# Equus caballus WBP2 (WW domain binding protein 2) [F7AXK1]

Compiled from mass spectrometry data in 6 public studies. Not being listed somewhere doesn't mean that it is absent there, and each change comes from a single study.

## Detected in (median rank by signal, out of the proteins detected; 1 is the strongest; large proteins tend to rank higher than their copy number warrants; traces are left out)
superficial digital flexor tendon; #1000 of 4600 (1 study)
articular cartilage; #930 of 3000 (1 study)
deep digital flexor tendon; #1100 of 3900 (1 study)
right atrium; #1300 of 3900 (2 studies, 400 to 2100)
common digital extensor tendon; #1300 of 3800 (1 study)
left ventricle; #1400 of 3600 (2 studies, 510 to 2300)
left atrium; #1700 of 3100 (3 studies, 400 to 2200)
right ventricle; #2200 of 4600 (1 study)
myofibroblasts; #2000 of 3200 (1 study)